**Mus musculus Chd1 – Chromodomain-helicase-DNA-binding protein 1 [P40201]**

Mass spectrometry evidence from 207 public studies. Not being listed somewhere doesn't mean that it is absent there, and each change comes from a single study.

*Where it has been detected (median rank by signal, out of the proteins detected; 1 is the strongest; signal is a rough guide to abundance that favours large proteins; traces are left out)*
activated CD4+ T cells [rank 600 of 4600 (2 studies, 440 to 760)]
E0771 cells [rank 760 of 6000 (1 study)]
lymph node T cells [rank 870 of 7000 (1 study)]
ML-1 cells [rank 930 of 7000 (1 study)]
B16-F10 cells [rank 1300 of 7400 (1 study)]
cortical GFP-negative cells [rank 1100 of 4700 (1 study)]
Th2 cells [rank 1400 of 7200 (2 studies, 780 to 2000)]
blood progenitor cells [rank 1700 of 8300 (1 study)]
anterior presomitic mesoderm [rank 1600 of 7500 (1 study)]
naive CD4+ T cells [rank 1200 of 4200 (2 studies)]
CGR8 cells [rank 1400 of 6000 (1 study)]
LLC cells [rank 1400 of 5500 (1 study)]
somites [rank 1600 of 7500 (1 study)]
embryo [rank 1400 of 5700 (1 study)]
head [rank 1500 of 5800 (1 study)]
induced regulatory T cells [rank 1200 of 3800 (1 study)]
posterior presomitic mesoderm [rank 1700 of 7400 (1 study)]
B cells [rank 1700 of 6800 (2 studies, 650 to 2800)]
bone marrow pro/pre-B cells [rank 1400 of 4200 (1 study)]
Th17 cells [rank 1700 of 6000 (1 study)]
primary myoblasts [rank 1500 of 4100 (1 study)]
MH22a cells [rank 1900 of 6300 (1 study)]
NIH-3T3 cells [rank 2100 of 6800 (3 studies, 1700 to 3200)]
Hoxb8 progenitor cells [rank 1700 of 4800 (1 study)]
KP-1 cells [rank 1600 of 3600 (1 study)]
T-cell blasts [rank 1700 of 4100 (1 study)]
activated B cells [rank 2300 of 7800 (2 studies, 2000 to 2600)]
gastruloids [rank 1900 of 5000 (1 study)]
MutuDC cells [rank 2200 of 6400 (1 study)]
embryonic stem cells [rank 2000 of 5100 (22 studies, middle half 1500 to 2700)]
pluripotent stem cells [rank 2400 of 7000 (1 study)]
GT1-7 cells [rank 1900 of 4200 (1 study)]
Ba/F3 cells [rank 2200 of 5300 (2 studies, 1600 to 2700)]
thymus [rank 2700 of 7900 (2 studies, 1900 to 3400)]
KPK cells [rank 1800 of 3700 (1 study)]
pre-B cells [rank 1700 of 3100 (1 study)]
intestinal crypts [rank 2000 of 4100 (1 study)]
T cells [rank 2500 of 6100 (3 studies, 1300 to 2500)]
J774A.1 cells [rank 2500 of 5900 (1 study)]
bone marrow monocytes [rank 2100 of 4100 (1 study)]
embryonic fibroblasts [rank 2600 of 6400 (17 studies, middle half 1700 to 3900)]
spleen B cells [rank 2500 of 5900 (2 studies, 2100 to 2900)]
colon epithelium (Mus musculus with Citrobacter rodentium) [rank 2600 of 6300 (1 study)]
fibroblasts [rank 2700 of 6400 (2 studies, 2500 to 2800)]
cytotoxic T cells [rank 2800 of 6600 (5 studies, 2200 to 3700)]
bone marrow-derived macrophages [rank 2800 of 6400 (4 studies, 1900 to 4400)]
hepatoma cells [rank 3200 of 8600 (1 study)]
colon epithelial cells [rank 2900 of 6800 (3 studies, 1800 to 4700)]
immortalized bone marrow-derived macrophages [rank 2600 of 5700 (2 studies, 2300 to 3000)]
IMG microglial cells [rank 3100 of 7700 (2 studies, 2600 to 3600)]
preCFU-E bone marrow progenitors [rank 2300 of 4400 (1 study)]
neural stem cells [rank 2800 of 6200 (2 studies, 1700 to 3900)]
CD4+ T cells [rank 3000 of 7100 (6 studies, 1300 to 3700)]
iKras PDAC cells [rank 2500 of 5100 (1 study)]
Hoxb8-FL cells [rank 1800 of 2600 (1 study)]
AML cells [rank 2700 of 5600 (1 study)]
CD8+ T cells [rank 3000 of 6700 (11 studies, middle half 1500 to 3500)]
LM3 cells [rank 2800 of 5800 (1 study)]
testis [rank 3100 of 7200 (1 study)]
preMegE bone marrow progenitors [rank 2400 of 4200 (1 study)]
cortex [rank 3100 of 6700 (1 study)]
naive CD8+ T cells [rank 2600 of 4700 (2 studies, 1900 to 3400)]
Hoxb8-derived neutrophils [rank 2400 of 3900 (1 study)]
hematopoietic progenitor cells [rank 3200 of 6600 (1 study)]
blood basophils [rank 2400 of 3700 (1 study)]
podocytes [rank 3400 of 7400 (1 study)]
lung neutrophils [rank 2600 of 4200 (1 study)]
BV-2 cells [rank 3400 of 7100 (2 studies, 1800 to 5100)]
activated splenocytes [rank 2900 of 5000 (1 study)]
mIMCD-3 cells [rank 2900 of 5100 (2 studies, 2500 to 3300)]
liver sinusoidal endothelial cells [rank 3300 of 6500 (1 study)]
MEF cells [rank 3000 of 5100 (1 study)]
N9 microglia [rank 3300 of 6300 (1 study)]
spinal cord macrophages [rank 3800 of 8400 (1 study)]
NSC-34 cells [rank 3400 of 6300 (1 study)]
small intestine [rank 3000 of 5200 (1 study)]
Neuro-2a cells [rank 3600 of 7200 (2 studies, 3400 to 3800)]
liver [rank 3600 of 7400 (8 studies, middle half 2000 to 4300)]
microglia [rank 3700 of 7400 (3 studies, 3600 to 3700)]
RAW264.7 cells [rank 3000 of 4900 (3 studies, 1900 to 3200)]
neocortex [rank 3100 of 5100 (1 study)]
kidney medullary cells [rank 2800 of 4200 (1 study)]
BMA3.1A7 cells [rank 3300 of 5500 (1 study)]
lung adenocarcinoma cells [rank 3300 of 5500 (1 study)]
CLU177 cells [rank 2800 of 4100 (1 study)]
bone marrow neutrophils [rank 3000 of 4200 (1 study)]
cortical neurons (Mus musculus with West Nile virus) [rank 3200 of 4800 (1 study)]
intestinal organoids [rank 3300 of 5300 (2 studies, 2700 to 4000)]
immortalized macrophages [rank 3300 of 4900 (1 study)]
hippocampal neurons [rank 4200 of 8000 (1 study)]
bEnd.3 cells [rank 3500 of 5600 (1 study)]
preosteoclasts [rank 3500 of 5600 (1 study)]
round spermatids [rank 3900 of 7000 (1 study)]
embryo head [rank 4100 of 7400 (1 study)]
tenocytes [rank 3800 of 6200 (1 study)]
C2C12 cells [rank 4100 of 7200 (1 study)]
MIN6 cells [rank 4500 of 8300 (1 study)]
pericytes [rank 3500 of 5000 (1 study)]
striatum [rank 4400 of 7800 (1 study)]
spermatogonia [rank 4300 of 7300 (1 study)]
Hepa 1-6 cells [rank 4400 of 7800 (1 study)]
spleen [rank 4500 of 8100 (3 studies, 3500 to 4700)]
small cell lung cancer cells [rank 3800 of 5700 (1 study)]
adipose tissue [rank 4100 of 6500 (1 study)]
jejunum [rank 4500 of 7600 (2 studies, 3500 to 5400)]
muscle stem cells [rank 4400 of 6900 (1 study)]
pancreatic cancer cells [rank 4500 of 7100 (1 study)]
diaphragm [rank 4200 of 6100 (1 study)]
bone marrow inflammatory monocytes [rank 4500 of 6700 (1 study)]
glomeruli [rank 6000 of 9700 (1 study)]
kidney [rank 5800 of 9000 (2 studies, 5100 to 6600)]
lung [rank 5700 of 8200 (2 studies, 4500 to 6800)]
kidney glomerulus [rank 6100 of 8800 (1 study)]
brain [rank 7400 of 11000 (1 study)]

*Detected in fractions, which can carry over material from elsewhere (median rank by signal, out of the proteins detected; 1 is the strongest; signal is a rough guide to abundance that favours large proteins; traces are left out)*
embryonic stem cells, mitotic chromosomes [rank 390 of 3100 (1 study)]
iKras PDAC cells, RNA-bound proteins (OOPS interface) [rank 390 of 2200 (1 study)]
embryonic stem cells, nucleus [rank 710 of 4900 (2 studies, 450 to 960)]
embryonic stem cells, chromatin [rank 640 of 3500 (5 studies, 420 to 820)]
epiblast stem cells, chromatin [rank 710 of 4000 (1 study)]
early differentiated embryonic stem cells, chromatin [rank 740 of 4200 (1 study)]
forebrain excitatory neurons, nucleus [rank 560 of 2100 (1 study)]
pluripotent stem cells, chromatin [rank 1400 of 5600 (1 study)]
C2C12 cells, nucleus [rank 1600 of 5800 (1 study)]
bone marrow, cytoplasm [rank 2200 of 7300 (1 study)]

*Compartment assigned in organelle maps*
nuclear chromatin [E14TG2a cells]
chromatin [E14TG2a cells]

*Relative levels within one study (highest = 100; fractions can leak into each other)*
blastocyst 100, morula 97, 8-cell embryo 80, 4-cell embryo 51, down to late 2-cell embryo 45
microglia 100, BV-2 cells 40, cultured microglia 18
fractions of neural stem cells: nucleus 100, cytosol 67, whole 35

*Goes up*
primary B cells from mouse lymph nodes, activated in culture | LPS + IL-4 stimulation vs naive | 1.7-fold (n=3)
primary B cells from mouse lymph nodes | activated vs naive | 2.1-fold (n=3)
B cells purified from lymph nodes of adult C57BL/6 mice | anti-CD40 + IL-4 (40 h) vs naive | 1.6-fold (n=3)
B cells purified from lymph nodes of adult C57BL/6 mice | anti-IgM (40 h) vs naive | 1.9-fold (n=3)
B cells purified from lymph nodes of adult C57BL/6 mice | anti-IgM + anti-CD40 (40 h) vs naive | 2.7-fold (n=3)
B cells purified from lymph nodes of adult C57BL/6 mice | anti-IgM + anti-CD40 + IL-4 (40 h) vs naive | 2.2-fold (n=3)
B cells purified from lymph nodes of adult C57BL/6 mice | anti-IgM + IL-4 (40 h) vs naive | 2.3-fold (n=3)
flow-sorted bone marrow neutrophils of adult mice | Candida albicans infection (5 days) vs PBS injection | 2.2-fold (n=3)
CD8+ T cells from wild-type mice | CD3/CD28 stimulation for 48 h vs not stimulated, Foxk1 knockout | 1.9-fold (n=4)
EpCAM+ colonic epithelial cells sorted from distal colon of C57BL/6 mice | wild-type C. rodentium-attached cells (6 dpi) vs uninfected | 1.5-fold (n=3)
EpCAM+ colonic epithelial cells sorted from distal colon of C57BL/6 mice | CRM12 C. rodentium-attached cells (6 dpi) vs uninfected | 1.5-fold (n=3)
mouse embryonic fibroblasts and early iPSC colonies during reprogramming with Yamanaka factors | day 3 vs day 0 of reprogramming, wild-type | 1.9-fold (n=3)
mouse embryonic stem cells (E14TG2a) differentiated towards epiblast-like cells | 48 h of epiblast-like cell induction vs untreated | 1.5-fold (n=4)
mouse embryonic stem cell-derived gastruloids | 48 h vs 0 h | 1.7-fold (n=3)
immortalized mouse macrophages with CRISPR MARCKS knockout | LPS (6 h) vs untreated, in MARCKS knockout cells | 2.6-fold (n=3)
immortalized mouse macrophages with CRISPR MARCKS knockout | LPS (24 h) vs untreated, in MARCKS knockout cells | 2.6-fold (n=3)
intestinal epithelial cells isolated from the colon of mice | wild-type Citrobacter rodentium infection vs uninfected | 1.3-fold (n=2)
mouse oocytes and preimplantation embryos | late 2-cell embryo vs late 1-cell embryo | quantified only in late 2-cell (n=3)
macrophages differentiated in culture from mouse Hoxb8 progenitors with M-CSF | LPS (100 ng/ml, 24 h) vs untrained | 1.6-fold (n=4)
macrophages differentiated in culture from mouse Hoxb8 progenitors with M-CSF | poly(I:C) (10 µg/ml, 24 h) vs untrained | 1.5-fold (n=4)
pancreas of mice | cerulein-induced acute pancreatitis vs sham | 1.5-fold (n=6)
sorted male germ cells from mouse testis | zygotene vs leptotene spermatocytes | 2-fold (n=3)
sorted male germ cells from mouse testis | early pachytene vs zygotene spermatocytes | 2.1-fold (n=3)

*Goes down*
primary B cells from mouse lymph nodes, activated in culture | rapamycin vs no rapamycin, both with anti-IgM + anti-CD40 + IL-4 | 1.7-fold (n=3)
neutrophils differentiated from mouse Hoxb8 cells for 4 days vs mouse Hoxb8 cell-derived progenitors, before differentiation | day 4 neutrophils vs day 0 progenitors, control cells | 1.5-fold (n=3)
mini-gut organoids grown from mouse Lgr5+ intestinal stem cells in Matrigel | differentiated enterocyte-like state (Wnt inhibition with IWP-2) vs crypt-like state (Wnt stimulation with CHIR99021) | 2.3-fold (n=3)
mini-gut organoids grown in Matrigel from mouse Lgr5+ intestinal stem cells | differentiated (Wnt inhibition, IWP-2) vs crypt-like (Wnt stimulation, CHIR99021) | 2.2-fold (n=3)
cultured primary mouse mast cells | IgE, IL-4 and IL-33 vs untreated | 1.7-fold (n=4)
sorted male germ cells from mouse testis | round spermatids vs late diplotene spermatocytes | 1.8-fold (n=3)

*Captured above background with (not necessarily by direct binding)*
anti-HA pull-downs from mouse B3 pre-B cells | HA-IKZF1 wild-type pull-down vs control cells pull-down | 17-fold (n=3)
anti-GFP pull-downs from nuclear extracts of mouse E14 embryonic stem cells | Mta2-GFP pull-down vs untagged control pull-down | 2-fold (n=3, technical repeats)
anti-TET1 ChIP-MS pull-downs from mouse embryonic stem cells grown in serum plus LIF | TET1 pull-down from wild-type cells vs Tet1 knockout cells | 2.5-fold (n=3)
EU-RNA click-chemistry pull-downs from mouse embryonic stem cells | EU-labelled vs no-EU control, 2 h of NANOG degradation | quantified only in EU 2 h (n=3)
anti-FLAG pull-downs from nuclear extracts of mouse embryonic stem cells | Flag-SUZ12-L pull-down vs untagged Suz12 knockout | 14-fold (n=3)
streptavidin pull-downs of biotinylated proteins from S-phase synchronized mouse NIH3T3 cells | MCM2-TurboID pull-down vs control | 430-fold (n=2)
streptavidin pull-downs of biotinylated proteins from S-phase synchronized mouse NIH3T3 cells | POLE3-TurboID pull-down vs control | 510-fold (n=2)
streptavidin pull-downs of biotinylated proteins from S-phase synchronized mouse NIH3T3 cells | POLE4-TurboID pull-down vs control | 92-fold (n=2)
anti-CHD1 pull-downs of crosslinked chromatin from mouse prostate adenocarcinoma epithelial cells vs anti-IgG pull-downs of crosslinked chromatin from mouse prostate adenocarcinoma epithelial cells | CHD1 antibody pull-down vs IgG control pull-down | quantified only in CHD1 RIME (n=2)

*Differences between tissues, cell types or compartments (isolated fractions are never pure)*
Mus musculus | GFP-positive interneurons vs GFP-negative cells, both sham | 1.6-fold lower (n=6)
Mus musculus | cTECs vs mTECs | 1.4-fold higher (n=3)
mouse neural stem cells | nucleus vs whole cell input | 2.9-fold higher (n=4)
Mus musculus T-cell blasts | TIS vs parental cell lysate | quantified only in CD4 T cells (n=3)
Mus musculus T-cell blasts | exosomes vs parental cell lysate | 2-fold lower (n=3)

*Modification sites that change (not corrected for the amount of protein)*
S1038 phosphorylation (P40201): mouse embryonic stem cells (E14TG2a) differentiated towards epiblast-like cells | 72 h of epiblast-like cell induction vs untreated | 2.9-fold higher (n=4)
S1040 phosphorylation (O14646): Erk1-knockout, Erk2-null mouse embryonic stem cells expressing analogue-sensitive Erk2 Q103A and inducible cRAF-ErT2 | 4OHT induction of cRAF-ErT2 (2 h) vs non-induced, both with DMSO | 2.7-fold higher (n=3)
S1079 phosphorylation (P40201): ULK1/ULK2 double knockout mouse embryonic fibroblasts | HBSS starvation (1 h) vs fed DMEM, in ULK1-re-expressing cells | 2.1-fold lower (n=5)
S1094 phosphorylation (P40201): quiescent primary lung fibroblasts from mice, grown to confluence in culture | 32 °C vs 37 °C, both in 350 mOsm/l medium | 1.4-fold higher (n=2)
S1094 and/or S1096 phosphorylation (P40201): mouse Ba/F3 pro-B cells expressing JAK2 V617F | MEK inhibitor vs DMSO | 3.2-fold higher (n=4)
S1225 phosphorylation (P40201): mouse Ba/F3 pro-B cells expressing JAK2 | JAK2 V617F vs wild-type JAK2, both untreated | 25-fold higher (n=4)
S1225 phosphorylation (P40201): mouse Ba/F3 pro-B cells expressing JAK2 V617F | Ybx1 shRNA knockdown vs non-targeting shRNA | 1.7-fold higher (n=4)
S1373 phosphorylation (P40201): mouse Ba/F3 cells expressing FLT3-ITD with the insertion in the juxtamembrane domain | quizartinib (24 h) vs untreated | 2.1-fold lower (n=4)
S1396 phosphorylation (P40201): ULK1/ULK2 double knockout mouse embryonic fibroblasts | HBSS starvation (1 h) vs fed DMEM, in ULK1-re-expressing cells | 1.7-fold higher (n=5)
S1396 phosphorylation (P40201): mouse embryonic stem cells grown in SILAC medium | cisplatin (5 µM, 4 h) vs untreated | 4-fold higher (n=6)
S1396 phosphorylation (P40201): mouse embryonic stem cells grown in SILAC medium | etoposide (0.5 µM, 4 h) vs untreated | 7.2-fold higher (n=2)
S1544 phosphorylation (P40201): ULK1/ULK2 double knockout mouse embryonic fibroblasts | HBSS starvation (1 h) vs fed DMEM, in ULK1-re-expressing cells | 2.7-fold higher (n=5)
S1619 phosphorylation (P40201): mouse 3T3-L1 adipocytes differentiated in culture | insulin (100 nM, 10 min) vs no insulin, in control cells | quantified only in control insulin (n=6)
S1619 phosphorylation (P40201): mouse 3T3-L1 adipocytes differentiated in culture | insulin (100 nM, 10 min) vs no insulin, in TNF-treated cells | 8.4-fold higher (n=4)
S1619 phosphorylation (P40201): mouse 3T3-L1 adipocytes differentiated in culture | insulin (100 nM, 10 min) vs no insulin, in MPQ-treated cells | quantified only in MPQ insulin (n=4)
S1619 phosphorylation (P40201): mouse 3T3-L1 adipocytes differentiated in culture | TNF vs untreated, both insulin-stimulated | 2.2-fold lower (n=4)
S1619 phosphorylation (P40201): mouse 3T3-L1 adipocytes differentiated in culture | antimycin A vs untreated, both insulin-stimulated | 1.6-fold lower (n=4)
S1619 phosphorylation (P40201): mouse Ba/F3 pro-B cells expressing JAK2 | EPO vs untreated, wild-type JAK2 | 4.5-fold higher (n=4)
S1619 phosphorylation (P40201): mouse Ba/F3 pro-B cells expressing JAK2 | ruxolitinib and EPO vs EPO alone, wild-type JAK2 | 6.4-fold lower (n=4)
S1619 phosphorylation (P40201): ULK1/ULK2 double knockout mouse embryonic fibroblasts | HBSS starvation (1 h) vs fed DMEM, in ULK1-re-expressing cells | 1.9-fold lower (n=5)
S1619 phosphorylation (P40201): quiescent primary lung fibroblasts from mice, grown to confluence in culture | 32 °C vs 37 °C, both in 350 mOsm/l medium | 1.8-fold lower (n=2)
S1678 phosphorylation (P40201): mouse 3T3-L1 adipocytes differentiated in culture | chronic insulin vs untreated, both insulin-stimulated | 1.8-fold lower (n=4)
S1678 phosphorylation (P40201): mouse Ba/F3 pro-B cells expressing JAK2 | JAK2 V617F vs wild-type JAK2, both untreated | 1.6-fold lower (n=4)
S1678 phosphorylation (P40201): Erk1-knockout, Erk2-null mouse embryonic stem cells expressing analogue-sensitive Erk2 Q103A and inducible cRAF-ErT2 | 1-NM-PP1 vs DMSO pretreatment, both with 4OHT induction | 1.6-fold lower (n=3)
S1684 phosphorylation (P40201): mouse 3T3-L1 adipocytes differentiated in culture | dexamethasone vs untreated, both insulin-stimulated | 1.7-fold higher (n=4)
S1684 phosphorylation (P40201): mouse 3T3-L1 adipocytes differentiated in culture | dexamethasone vs untreated, both unstimulated | 2.8-fold higher (n=4)
S1684 phosphorylation (P40201): mouse Ba/F3 pro-B cells expressing JAK2 | ruxolitinib and EPO vs EPO alone, wild-type JAK2 | 2.6-fold higher (n=4)
S1684 phosphorylation (P40201): quiescent primary lung fibroblasts from mice, grown to confluence in culture | 32 °C vs 37 °C, both in 350 mOsm/l medium | 1.5-fold higher (n=2)
S1688 phosphorylation (P40201): mouse 3T3-L1 adipocytes differentiated in culture | dexamethasone vs untreated, both insulin-stimulated | 1.8-fold higher (n=4)
S1688 phosphorylation (P40201): mouse 3T3-L1 adipocytes differentiated in culture | dexamethasone vs untreated, both unstimulated | 2.5-fold higher (n=4)
S1690 phosphorylation (P40201): mouse 3T3-L1 adipocytes differentiated in culture | dexamethasone vs untreated, both insulin-stimulated | 1.6-fold higher (n=4)
S172 and/or Y181 phosphorylation (P40201): quiescent primary lung fibroblasts from mice, grown to confluence in culture | 450 mOsm/l medium vs 350 mOsm/l control, both at 37 °C | 1.7-fold lower (n=2)